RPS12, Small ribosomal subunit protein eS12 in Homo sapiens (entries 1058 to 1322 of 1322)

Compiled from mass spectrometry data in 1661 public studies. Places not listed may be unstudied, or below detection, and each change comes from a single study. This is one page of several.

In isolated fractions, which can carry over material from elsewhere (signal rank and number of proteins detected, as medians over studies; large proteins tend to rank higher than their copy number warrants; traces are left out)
• neuroblastoma xenograft, plasma membrane  rank 550 of 4300 (1 study)
• RPMI 8226 cells, cell surface  rank 460 of 2900 (2 studies, 440 to 470)
• REH cells, cell surface  rank 410 of 2300 (1 study)
• dental pulp stem cells, culture medium  rank 410 of 2300 (1 study)
• KBM-7 cells, chromatin  rank 490 of 3200 (1 study)
• K562 cells, mitochondria soluble fraction  rank 410 of 2200 (1 study)
• primary hepatocytes, culture medium  rank 260 of 870 (1 study)
• HBEC34-KT cells, culture medium  rank 320 of 1400 (1 study)
• naive pluripotent stem cells, chromatin  rank 660 of 5600 (1 study)
• LoVo cells, extracellular vesicles  rank 390 of 2000 (1 study)
• BV-173 cells, cell surface  rank 450 of 2500 (1 study)
• myeloma plasma cells, cell surface  rank 400 of 2000 (1 study)
• RL95-2 cells, extracellular vesicles  rank 340 of 1400 (1 study)
• A431 cells, culture medium  rank 310 of 1100 (1 study)
• HCT116 cells, mitochondria  rank 480 of 2700 (1 study)
• coronary artery endothelial cells, nucleus  rank 310 of 1200 (1 study)
• NLF cells, plasma membrane  rank 600 of 4300 (1 study)
• MOLM-14 cells, extracellular vesicles  rank 490 of 2800 (1 study)
• JEG-3 cells, extracellular vesicles  rank 370 of 1600 (1 study)
• U2OS cells, chromatin  rank 560 of 3600 (2 studies, 430 to 700)
• HEK293T cells, extracellular vesicles  rank 450 of 2300 (4 studies, 250 to 600)
• NCI-H2081 cells, culture medium  rank 360 of 1400 (1 study)
• HL-60 cells, nucleus  rank 340 of 1300 (1 study)
• skin, cellular extract  rank 370 of 1500 (1 study)
• MCF-7 cells, extracellular vesicles  rank 430 of 2000 (4 studies, 85 to 630)
• MCF10A cells, extracellular vesicles  rank 440 of 2100 (1 study)
• ascites, extracellular vesicles  rank 530 of 2900 (1 study)
• HUVEC, extracellular matrix deposit  rank 400 of 1700 (1 study)
• breast fibroblasts, extracellular vesicles  rank 420 of 1900 (1 study)
• KU812 cells, RNA-binding proteome  rank 360 of 1400 (1 study)
• Jurkat cells, nucleus  rank 430 of 1900 (1 study)
• pancreatic cancer cell lines, culture medium  rank 540 of 2900 (2 studies, 420 to 660)
• virions (Zaire ebolavirus with Homo sapiens)  rank 580 of 3300 (1 study)
• L363 cells, cell surface  rank 540 of 3000 (1 study)
• BxPC-3 cells, culture medium  rank 510 of 2600 (1 study)
• ASC52telo cells, extracellular vesicles  rank 610 of 3700 (1 study)
• MHCC97L cells, extracellular vesicles  rank 390 of 1500 (1 study)
• lung, soluble fraction  rank 490 of 2300 (1 study)
• K562 cells, mitochondria insoluble fraction  rank 530 of 2700 (1 study)
• MDA-MB-231 cells, mitochondria  rank 470 of 2100 (1 study)
• K562 cells, NP-40-soluble fraction  rank 760 of 5400 (1 study)
• MDA-MB-231 cells, extracellular vesicles  rank 470 of 2000 (4 studies, 410 to 540)
• HEK293T cells, culture medium  rank 420 of 1600 (1 study)
• glioblastoma cells, culture medium  rank 520 of 2400 (1 study)
• liver, low-speed pellet  rank 650 of 3600 (1 study)
• HEK293T cells, microsomes  rank 870 of 6400 (1 study)
• retina, RIPA buffer extract  rank 740 of 4600 (1 study)
• H2228 cells, culture medium  rank 400 of 1300 (1 study)
• Kelly cells, plasma membrane  rank 640 of 3400 (1 study)
• T47D cells, mitochondria  rank 500 of 2100 (1 study)
• HF-TERT fibroblasts, cell surface (Homo sapiens with human cytomegalovirus)  rank 460 of 1700 (1 study)
• fibroblasts, nucleus (Homo sapiens with Murine respirovirus)  rank 910 of 6600 (1 study)
• virions (Human betaherpesvirus 5 with Homo sapiens)  rank 590 of 2800 (1 study)
• SEM cells, cell surface  rank 550 of 2400 (1 study)
• fibroblasts, nucleus  rank 950 of 6600 (1 study)
• LAPC-4 cells, extracellular vesicles  rank 880 of 5600 (1 study)
• SUIT-2 cells, culture medium  rank 510 of 1900 (1 study)
• stem cells from human exfoliated deciduous teeth, culture medium  rank 560 of 2100 (1 study)
• TOM-1 cells, cell surface  rank 580 of 2300 (1 study)
• colorectal cancer cell lines, culture medium  rank 790 of 4100 (1 study)
• COLO 205 cells, extracellular vesicles  rank 570 of 2100 (1 study)
• KM12L4a cells, culture medium  rank 650 of 2700 (1 study)
• mesenchymal stromal cells, extracellular vesicles  rank 600 of 2200 (1 study)
• HPDE cells, culture medium  rank 560 of 2000 (1 study)
• KG-1a cells, SMA-resistant membranes  rank 670 of 2700 (1 study)
• brain, sarkosyl-insoluble fraction  rank 650 of 2500 (1 study)
• SK-BR-3 cells, membranes  rank 650 of 2500 (1 study)
• MDA-MB-231 cells, sheddome supernatant  rank 600 of 2100 (1 study)
• SUP-B15 cells, cell surface  rank 640 of 2300 (1 study)
• lung cancer cell lines, culture medium  rank 860 of 4100 (1 study)
• HEK293T cells, FUS droplets  rank 670 of 2400 (1 study)
• 3D bone model, culture medium  rank 660 of 2300 (1 study)
• fetal cortex cerebroids, cellular CHAPS-soluble fraction  rank 730 of 2700 (1 study)
• seminal plasma, extracellular vesicles  rank 660 of 2200 (1 study)
• A549 cells, culture medium  rank 760 of 2900 (2 studies, 340 to 1200)
• iPSC-derived cortical neurons, insoluble fraction  rank 820 of 3200 (1 study)
• MDA-MB-468 cells, culture medium  rank 710 of 2400 (1 study)
• MDA-MB-231 cells, culture medium  rank 760 of 2700 (3 studies, 410 to 880)
• iPSC-derived motor neurons, synaptosomes  rank 850 of 3300 (1 study)
• HEK293 cells, exported nanoparticle-condensate complexes  rank 760 of 2500 (1 study)
• hippocampus, RIPA buffer extract  rank 970 of 4200 (1 study)
• SU-DHL-5 cells, chromatin  rank 910 of 3400 (1 study)
• cancer-associated fibroblasts, culture medium  rank 1000 of 4100 (1 study)
• hippocampus, lysis buffer extract  rank 1100 of 4300 (1 study)
• K562 cells, lysosomes  rank 1000 of 3700 (1 study)
• glioblastoma cells, mitochondria-associated membranes  rank 1500 of 7500 (1 study)
• PC-3 cells, membranes  rank 1300 of 4600 (1 study)
• fibroblasts, cytosol  rank 1600 of 6100 (1 study)
• spinal cord, synaptoneurosomes  rank 1600 of 5500 (1 study)
• fibroblasts, cytosol (Homo sapiens with Murine respirovirus)  rank 1700 of 5900 (1 study)

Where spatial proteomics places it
• ribosome  Flp-In 293 cells, U2OS cells, SGBS adipocytes, THP-1 cells, iNeurons, CFBE41o- cells

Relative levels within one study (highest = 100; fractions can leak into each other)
• haematopoietic and lymphoid cancer cell lines 100, esophagus cancer cell lines 57, large intestine cancer cell lines 57, kidney cancer cell lines 56, down to biliary tract cancer cell lines 32
• KOPN-8 cells cell surface 100, EBV B lymphoblastoid cells cell surface 86, BEL-1 cells cell surface 74, REH cells cell surface 62, down to SUP-B15 cells cell surface 30
• dermis 100, epidermis 88, stratum corneum 43, subcutis 41
• SD-1 cells 100, HEL92.1.7 cells 86, MOLM-13 cells 85, OCI-AML3 cells 81, down to SET-2 cells 14
• SK-BR-3 cells membranes 100, PNT2 cells membranes 50, Caco-2 cells membranes 34
• pelvis 100, vertebra 93, skull 45
• AsPC-1 cells 100, HPAC cells 66, SW1990 cells 65, MIA PaCa-2 cells 56, down to Panc 10.05 cells 38
• pancreatic stellate cells 100, PANC-1 and stellate cell co-culture 32, PANC-1 cells 29
• pancreatic stellate cells 100, PANC-1 and stellate cell co-culture 50, PANC-1 cells 48
• fractions of HEK293T cells: microsomes 100, whole 51, REEP5-positive ER membrane vesicles 25
• fractions of HEK293T cells: microsomes 100, whole 42, SEC61b-positive ER membrane vesicles 41
• fractions of aorta: heparin cation exchange peak 100, whole extract 94, anion exchange late peak 12
• fractions of MDA-MB-231 cells: blebbisomes 100, motile vesicles 97, large extracellular vesicles 80, small extracellular vesicles 25

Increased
• PeS-9 (4 µM, 48 h) vs DMSO vehicle [human 22Rv1 prostate cancer cells]: 1.8× (n=3)
• riboflavin-deficient vs 1 µM riboflavin medium, 96 h [human A375 melanoma cells]: 1.7× (n=5)
• CR-1-31-B (10 nM, 36 h) vs DMSO [human A375 melanoma cells]: 1.5× (n=4)
• CR-1-31-B (10 nM, 36 h) vs DMSO [BRAF-inhibitor-resistant human A375R melanoma cells selected with PLX4032]: 1.5× (n=4)
• about 31-33 weeks vs about 20 weeks of gestation [albumin-depleted amniotic fluid from pregnant women]: 1.7× (n=7)
• about 31-33 weeks vs about 26 weeks of gestation [albumin-depleted amniotic fluid from pregnant women]: 1.3× (n=7)
• EBV infection (2 days) vs uninfected [primary B cells isolated from human peripheral blood and cultured]: 1.7× (n=3)
• EBV infection (4 days) vs uninfected [primary B cells isolated from human peripheral blood and cultured]: 1.5× (n=3)
• EBV infection (7 days) vs uninfected [primary B cells isolated from human peripheral blood and cultured]: 1.5× (n=3)
• EBV infection (14 days) vs uninfected [primary B cells isolated from human peripheral blood and cultured]: 1.4× (n=3)
• COVID-19 patients vs healthy controls [high-abundance-protein-depleted serum from adult humans]: 1.4× (n=7)
• SARS-CoV-2 infection (24 h) vs mock [human Calu-3 cells]: 1.4× (n=3)
• atheromatous plaque vs healthy artery [human carotid artery tissue]: quantified only in Atheroma (n=5)
• 1 µM Compound X (18 h) vs DMSO vehicle [primary human intrahepatic cholangiocytes grown in culture]: 1.8× (n=3)
• 3 µM Compound X (18 h) vs DMSO vehicle [primary human intrahepatic cholangiocytes grown in culture]: 1.7× (n=3)
• rosiglitazone vs solvent control [adipocytes differentiated in culture from stromal vascular fraction cells of human subcutaneous adipose tissue]: 1.6× (n=7)
• 10 µM tebufenpyrad (24 h) vs DMSO solvent control [culture medium of differentiated human HepaRG cells]: 6.1× (n=3)
• FAM134A/B/C triple knockout vs wild type [day-12 induced neurons derived from human H9 embryonic stem cells]: 1.6× (n=3)
• FAM134A/B/C and TEX264 quadruple knockout vs wild type [day-12 induced neurons derived from human H9 embryonic stem cells]: 1.4× (n=3)
• FAM134A/B/C, TEX264 and CCPG1 quintuple knockout vs wild type [day-12 induced neurons derived from human H9 embryonic stem cells]: 2× (n=3)
• CCPG1 loss added to FAM134A/B/C and TEX264 quadruple knockout (quintuple vs quadruple knockout) [day-12 induced neurons derived from human H9 embryonic stem cells]: 1.4× (n=3)
• ATG12 knockout vs wild type [day-12 induced neurons derived from human H9 embryonic stem cells]: 2.3× (n=3)
• JC polyomavirus infection (day 21) vs mock infection [small extracellular vesicles from the supernatant of human iPSC-derived astrocytes]: 1.7× (n=4)
• RUNX1 depletion vs control [RNA-crosslinked protein interphase (OOPS) from human KU812 cells]: 1.4× (n=3)
• recurrence vs non-recurrence of hepatocellular carcinoma [distant normal liver tissue (>5 cm from tumour edge) of hepatocellular carcinoma patients]: 1.6× (n=3)
• M1 macrophages vs monocytes [monocyte-derived myeloid cells from healthy human blood donors vs monocytes from healthy human blood donors]: 1.6× (n=3)
• M2 macrophages vs monocytes [monocyte-derived myeloid cells from healthy human blood donors vs monocytes from healthy human blood donors]: 1.8× (n=3)
• WEHI-092 (6 h) vs DMSO [human MDA-MB-231 breast cancer cells]: 2.7× (n=5)
• wild-type COX4I1 cDNA vs empty vector [mitochondria isolated from COX4I1-knockout human MOLM-13 leukemia cells]: 1.3× (n=3)
• IGF1 supplementation vs none, day 5 of differentiation [primary human myotubes differentiated in culture from skeletal muscle myoblasts in serum-free medium]: 2× (n=4)
• IGF1 supplementation vs none, day 8 of differentiation [primary human myotubes differentiated in culture from skeletal muscle myoblasts in serum-free medium]: 1.7× (n=4)
• IGF1 supplementation vs none, day 9 of differentiation [primary human myotubes differentiated in culture from skeletal muscle myoblasts in serum-free medium]: 1.5× (n=4)
• IGF1 supplementation vs none, day 10 of differentiation [primary human myotubes differentiated in culture from skeletal muscle myoblasts in serum-free medium]: 1.7× (n=4)
• 12 h after enzymatic dissociation vs undissociated monolayer [human induced pluripotent stem cell-derived retinal pigment epithelium monolayers]: 1.3× (n=3)
• 48 h after enzymatic dissociation vs undissociated monolayer [human induced pluripotent stem cell-derived retinal pigment epithelium monolayers]: 1.4× (n=3)
• 10 µM TBBPS vs DMSO (8 days) [in vitro differentiated human SGBS adipocytes]: 2× (n=4)
• 10 µM TCBPS vs DMSO (8 days) [in vitro differentiated human SGBS adipocytes]: 1.7× (n=4)
• ST8Sia2 siRNA silencing vs transfection reagent alone, both infected with T. cruzi [human SH-SY5Y neuroblastoma cells infected with Trypanosoma cruzi]: 1.7× (n=3)
• Sertoli cell only syndrome vs obstructive azoospermia with normal spermatogenesis [formalin-fixed paraffin-embedded testis biopsies from men with azoospermia]: 1.8× (n=9)
• RAD23B siRNA vs non-targeting control siRNA, in etoposide-induced senescent cells [human WI-38 fibroblasts made senescent by etoposide treatment]: 1.6× (n=4)

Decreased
• dBET6-resistant vs parental [human A1847 ovarian cancer cells]: 2× (n=4)
• thalidomide-degrader-resistant vs parental [human A1847 ovarian cancer cells]: 2× (n=4)
• actinomycin D + nutlin-3a vs untreated [human A549 lung carcinoma cells (lysate)]: 1.9× (n=3)
• ARDS vs healthy control [sorted CD14++CD16- classical blood monocytes of adults]: 2.1× (n=4)
• novel reassortant OROV infection vs mock [brain organoids derived from human induced pluripotent stem cells]: 1.5× (n=3)
• day 25 vs day 0 of differentiation [human cerebral organoids derived from stem cells]: 1.6× (n=4)
• day 43 vs day 0 of differentiation [human cerebral organoids derived from stem cells]: 1.5× (n=4)
• day 70 vs day 0 of differentiation [human cerebral organoids derived from stem cells]: 1.8× (n=4)
• day 120 vs day 0 of differentiation [human cerebral organoids derived from stem cells]: 1.8× (n=4)
• STM METTL3 inhibitor vs DMSO [cultured human cells]: 1.4× (n=4)
• 14 days of differentiation (PBS) vs undifferentiated [human neural stem cells differentiated in culture for 14 days vs human neural stem cells in culture]: 2.4× (n=3)
• 30 days of differentiation vs undifferentiated stem cells [human neocortex-derived neuroepithelial stem cell cultures]: 1.8× (n=3)
• 60 days of differentiation vs undifferentiated stem cells [human neocortex-derived neuroepithelial stem cell cultures]: 1.7× (n=3)
• 90 days of differentiation vs undifferentiated stem cells [human neocortex-derived neuroepithelial stem cell cultures]: 2× (n=3)
• 120 days of differentiation vs undifferentiated stem cells [human neocortex-derived neuroepithelial stem cell cultures]: 1.6× (n=2)
• embryoid body differentiation vs undifferentiated stem cells [embryoid bodies differentiated from human H9 embryonic stem cells vs human H9 embryonic stem cells]: 1.4× (n=3)
• embryoid body differentiation vs undifferentiated stem cells [embryoid bodies differentiated from human HS980 embryonic stem cells vs human HS980 embryonic stem cells]: 1.3× (n=3)
• neoplastic parenchyma vs histologically healthy acinar parenchyma [microdissected parenchymal regions of pancreas from pancreatic ductal adenocarcinoma patients]: 1.6× (n=9)
• 5 µM clomiphene citrate (24 h) vs untreated [secretome of human fallopian tube secretory epithelial cells expanded in culture from tubal tissue]: 1.6× (n=3)
• NAA35 knockout vs wild type [human HAP1 cells]: 2.7× (n=4)
• heat shock vs control [crude chromatin fraction of human HEK293 cells]: 2.3× (n=3)
• MRPS27 knockout vs wild type [human HEK293 cells]: 1.6× (n=4)
• MG132 vs DMSO in cysteine-free medium [human HEK293T cells]: 1.5× (n=4)
• 14 days on 2D polystyrene vs day 0 [CD34-positive hematopoietic stem cells from mobilized peripheral blood of healthy donors, expanded in vitro]: 1.5× (n=4)
• day 12 of hepatogenic differentiation vs day 0 undifferentiated [human induced pluripotent stem cells undergoing hepatogenic differentiation]: 2.2× (n=4)
• day 12 of HC3X differentiation vs day 0 undifferentiated [human induced pluripotent stem cells undergoing hepatogenic differentiation]: 2.6× (n=4)
• day 20 of HC3X differentiation vs day 0 undifferentiated [human induced pluripotent stem cells undergoing hepatogenic differentiation]: 3.5× (n=4)
• HCMV infection (72 h) vs mock, in wild-type cells [human HFF-1 foreskin fibroblasts]: 1.7× (n=4)
• miR-940 overexpression vs control pre-miR transfection [human HT-1080 fibrosarcoma cells]: 1.9× (n=4)
• poliovirus (3 h) vs mock [polysomes isolated from human Huh7 cells]: 2.4× (n=3)
• poliovirus (4 h) vs mock [polysomes isolated from human Huh7 cells]: 2.4× (n=3)
• 10 mM FAC with copper vs untreated [human Huh7 hepatoma cells]: 1.6× (n=4)
• day 7 vs day 0 of differentiation [human imBMEP-A immortalized bone marrow erythroid progenitor cells]: 1.6× (n=8)
• induced hepatocytes vs iPSCs, both control [induced hepatocytes differentiated from human iPSCs in culture vs human induced pluripotent stem cells]: 2.1× (n=5)
• Ngn2-induced neurons (18 days) vs hiPSCs [human hiPSC-derived Ngn2-induced neurons vs human hiPSCs]: 4.2× (n=2)
• day 4 vs day 0 of neuronal differentiation [H9 human embryonic stem cells differentiating into induced neurons by NGN2 induction]: 1.6× (n=2)
• day 6 vs day 0 of neuronal differentiation [H9 human embryonic stem cells differentiating into induced neurons by NGN2 induction]: 1.8× (n=2)
• day 8 vs day 0 of neuronal differentiation [H9 human embryonic stem cells differentiating into induced neurons by NGN2 induction]: 1.7× (n=2)
• day 10 vs day 0 of neuronal differentiation [H9 human embryonic stem cells differentiating into induced neurons by NGN2 induction]: 1.7× (n=2)
• day 12 vs day 0 of neuronal differentiation [H9 human embryonic stem cells differentiating into induced neurons by NGN2 induction]: 1.8× (n=2)
• 9 days of differentiation vs undifferentiated iPSCs [human iPSC-derived NGN2-induced glial-free excitatory neurons (igNeurons) differentiated from iPSCs]: 2.9× (n=3)
• day 40 neurons vs undifferentiated iPSCs [human iPSC-derived NGN2-induced glial-free excitatory neurons (igNeurons) differentiated from iPSCs]: 2.9× (n=3)
• day 7 of neuronal induction vs undifferentiated iPSCs [human iPSC-derived cells carrying doxycycline-inducible NGN2, cultured feeder-free]: 2.4× (n=3)
• day 14 of neuronal induction vs undifferentiated iPSCs [human iPSC-derived cells carrying doxycycline-inducible NGN2, cultured feeder-free]: 3× (n=3)
• day 60 vs day 5 of maturation, cTnC D65A mutant [human iPSC-derived cardiomyocytes]: 2× (n=3)
• day 17 of differentiation vs day 0 [human induced pluripotent stem cells differentiated into keratinocytes in culture]: 1.6× (n=5)
• day 3 of neuronal differentiation vs undifferentiated iPSCs [human KOLF2.1J iPSCs differentiated into neurons in culture]: 1.6× (n=5)
• day 7 of neuronal differentiation vs undifferentiated iPSCs [human KOLF2.1J iPSCs differentiated into neurons in culture]: 2.7× (n=5)
• day 10 of neuronal differentiation vs undifferentiated iPSCs [human KOLF2.1J iPSCs differentiated into neurons in culture]: 3.3× (n=5)
• day 14 of neuronal differentiation vs undifferentiated iPSCs [human KOLF2.1J iPSCs differentiated into neurons in culture]: 5.2× (n=5); this study has 2 more such comparisons
• day 5 vs day 0 of doxycycline-induced NGN3 differentiation [human NGN3-inducible iPSC-derived neurons (NGN3m line) differentiated in culture]: 2× (n=3)
• day 5 vs day 3 of doxycycline-induced NGN3 differentiation [human NGN3-inducible iPSC-derived neurons (NGN3m line) differentiated in culture]: 2.1× (n=3)
• day 7 of differentiation vs day 0 iPSCs [human Ff-I01 iPSCs differentiated into hepatocyte-like cells in 2D culture]: 1.9× (n=3)
• day 9 of differentiation vs day 0 iPSCs [human Ff-I01 iPSCs differentiated into hepatocyte-like cells in 2D culture]: 1.6× (n=3)
• day 11 of differentiation vs day 0 iPSCs [human Ff-I01 iPSCs differentiated into hepatocyte-like cells in 2D culture]: 1.6× (n=3)
• day 13 of differentiation vs day 0 iPSCs [human Ff-I01 iPSCs differentiated into hepatocyte-like cells in 2D culture]: 1.8× (n=3); this study has 2 more such comparisons
• PMA vs untreated, in SNORD91A-inactivated cells [human K562 cells with SNORD91A gene inactivated]: 1.6× (n=4)
• differentiation day 4 (96 h) vs proliferating myoblasts (day -1) [immortalized human KM155C25 skeletal muscle satellite cells]: 1.3× (n=3)
• day 15 of differentiation vs day 0, wild type [human LUHMES cells differentiated towards neurons in culture]: 2.7× (n=3)
• lung adenocarcinoma vs matched adjacent normal lung [surgically resected lung tissue from lung adenocarcinoma patients]: 1.8× (n=22)
• A-83-01 vs no inhibitor, both with TGFb [human LX2 hepatic stellate cells]: 1.5× (n=3)
• co-culture with neural progenitor cells vs spheroids alone [human MCF-7 breast cancer cells FACS-sorted from 3D spheroids]: 1.5× (n=4)
• palbociclib (7 days) vs DMSO, in serum-containing medium [human MDA-MB-231 breast cancer cells]: 1.7× (n=2)
• acinar cell carcinoma vs normal [formalin-fixed paraffin-embedded pancreas tissue from people]: 1.5× (n=9)
• pancreatoblastoma vs normal [formalin-fixed paraffin-embedded pancreas tissue from people]: 2.1× (n=9)
• pancreatic ductal adenocarcinoma vs normal [formalin-fixed paraffin-embedded pancreas tissue from people]: 3.1× (n=9)
• 500 nM brequinar (7 days) vs DMSO [human PaTu-8902 pancreatic cancer cells]: 1.7× (n=3)
• 5 uM brequinar (7 days) vs DMSO [human PaTu-8902 pancreatic cancer cells]: 2.3× (n=3)
• 5 uM brequinar (24 h) vs DMSO [human PaTu-8988T pancreatic cancer cells]: 1.6× (n=3)
• cisplatin-induced drug-resistant cells vs parental [single human PC3 prostate cancer cells]: 1.8× (n=72)
• PDIA1 knockdown vs scrambled control [human prostate cancer cells]: 2.1× (n=5)
• day 3 vs day 0 of neuronal induction, 2D culture [human ReNcell neural stem cells differentiated into neurons]: 1.4× (n=2)
• day 8 vs day 0 of neuronal induction, 2D culture [human ReNcell neural stem cells differentiated into neurons]: 1.9× (n=2)
• day 18 vs day 0 of neuronal induction, 2D culture [human ReNcell neural stem cells differentiated into neurons]: 1.8× (n=2)
• day 8 vs day 0 of neuronal induction, 3D culture [human ReNcell neural stem cells differentiated into neurons]: 1.5× (n=2)
• day 18 vs day 0 of neuronal induction, 3D culture [human ReNcell neural stem cells differentiated into neurons]: 1.6× (n=2)
• retinoic acid (7 days) vs vehicle [human SH-SY5Y neuroblastoma cells]: 1.6× (n=3)
• retinoic acid in 10% FBS for 6 days vs undifferentiated [human SH-SY5Y neuroblastoma cells]: 1.7× (n=3)
• retinoic acid then retinoic acid plus TPA in 10% FBS for 6 days vs undifferentiated [human SH-SY5Y neuroblastoma cells]: 1.6× (n=3)
• retinoic acid in 3% FBS for 6 days vs undifferentiated [human SH-SY5Y neuroblastoma cells]: 1.6× (n=3)
• oxaliplatin vs untreated, both with scramble siRNA [human SW620 colorectal cancer cells]: 2.9× (n=3)
• oxaliplatin vs untreated, both with OGT knockdown [human SW620 colorectal cancer cells]: 2.5× (n=3)
• Pladienolide B (1.5 nM, 48 h) vs untreated [human SW620 colorectal adenocarcinoma cells]: 1.4× (n=3)
• DON vs untreated [human U1 promonocytic cells latently infected with HIV-1]: 1.3× (n=3)
• DON plus prostratin vs untreated [human U1 promonocytic cells latently infected with HIV-1]: 1.5× (n=3)
• temozolomide for 6 days vs untreated [human U251 glioblastoma cells under continuous temozolomide treatment]: 3.4× (n=5)
• temozolomide for 10 days vs untreated [human U251 glioblastoma cells under continuous temozolomide treatment]: 1.5× (n=5)
• TBXT-inhibiting DARPin D4 vs control DARPin E3_5, both with non-targeting sgRNA [human UM-Chor1 chordoma cells expressing Cas9]: 2.4× (n=3)
• reconditioning with whole blood vs decellularized [tissue-engineered human veins]: 1.4× (n=15)

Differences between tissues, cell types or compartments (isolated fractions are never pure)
• embryonal carcinoma cells vs foreskin fibroblasts [Homo sapiens]: 1.6× higher (n=3)
• late vs early endosomes, infected without amphotericin B [Homo sapiens A549 cells]: 1.6× lower (n=3)
• primary adipocytes vs stromal vascular fraction [Homo sapiens]: 1.6× lower (n=7)
• anion exchange late peak vs protein extract [guanidine-HCl extracts of thoracic aortic aneurysm tissue from patients]: 3.1× lower (n=3)
• nucleus vs cytosol, resting cells [Homo sapiens CD4+ T cells]: 3.1× lower (n=3)
• membrane/organelle fraction vs cytosol, resting cells [Homo sapiens CD4+ T cells]: 2.8× lower (n=3)
• isolated cerebral vessels vs bulk cortical tissue [cortical brain tissue of healthy adult humans]: 3× higher (n=4)
• nucleus vs cytoplasm in mock-infected cells [Homo sapiens cultured cells]: 2.4× higher (n=4)
• cultured fibroblasts vs cultured keratinocytes [Homo sapiens]: 2.3× higher (n=5)
• embryonic stem cells vs foreskin fibroblasts [Homo sapiens]: 1.8× higher (n=3)
• fibroblastic foci vs IPF alveoli [laser-capture microdissected formalin-fixed lung tissue from humans]: 4.6× higher (n=12)
• nuclear fraction vs cytoplasmic fraction [Homo sapiens HEK293F cells]: 2× lower (n=4)
• microsomes vs cell lysate [human HEK293T cells expressing cleavable epitope-tagged REEP5]: 1.9× higher (n=3)
• microsomes vs cell lysate [human HEK293T cells expressing cleavable epitope-tagged SEC61b]: 2× higher (n=3)
• neurites vs somata, wild-type ZNF804A [Homo sapiens iPSC-derived cortical neurons]: 1.9× lower (n=5)
• 30,000 g pellet vs 10,000 g pellet [extracellular vesicles from conditioned medium of human Jurkat cells]: 1.8× lower (n=3)
• 100,000 g pellet vs 10,000 g pellet [extracellular vesicles from conditioned medium of human Jurkat cells]: 2.6× lower (n=3)
• low-density vs normal-density neutrophils, both from G-CSF-treated donors [Homo sapiens]: 2.2× higher (n=6)
• MoVes vs small EVs [extracellular vesicles from human MDA-MB-231 breast cancer cells]: 4× higher (n=3)
• nucleus vs cytosol [human neural stem cells]: 1.5× lower (n=4)
• skull vs pelvis [Homo sapiens]: 2.2× lower (n=15)
• skull vs vertebra [Homo sapiens]: 2.1× lower (n=15)
• small extracellular vesicles vs cell lysate [human SW480 colorectal cancer cells]: 8.2× lower (n=3)
• large extracellular vesicles vs cell lysate [human SW480 colorectal cancer cells]: 4.7× lower (n=3)
• small membrane-bound remnants vs cell lysate [human SW480 colorectal cancer cells]: 2.3× lower (n=3)
• small extracellular vesicles vs cell lysate [human SW620 colorectal cancer cells]: 34× lower (n=3)
• large extracellular vesicles vs cell lysate [human SW620 colorectal cancer cells]: 5.2× lower (n=3)
• small membrane-bound remnants vs cell lysate [human SW620 colorectal cancer cells]: 2× lower (n=3)
• extracellular vesicles vs whole cell lysate [Homo sapiens trophectoderm stem cells]: 2× lower (n=6)

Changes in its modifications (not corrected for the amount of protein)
• K112 ubiquitination (diGly remnant on lysine) (P25398): CCNF knockout vs wild type [human SH-SY5Y cells]: 1.5× lower (n=4)
• S118 phosphorylation (P25398): vvDD-IL2 vaccinia virus infection vs mock [human PANC-1 pancreatic carcinoma cells]: 2.8× higher (n=4)
• Y127 phosphorylation (P25398): 30 min anti-IgM stimulation vs unstimulated, both with DMSO solvent [human BL-2 Burkitt lymphoma cells]: 2.4× higher (n=2)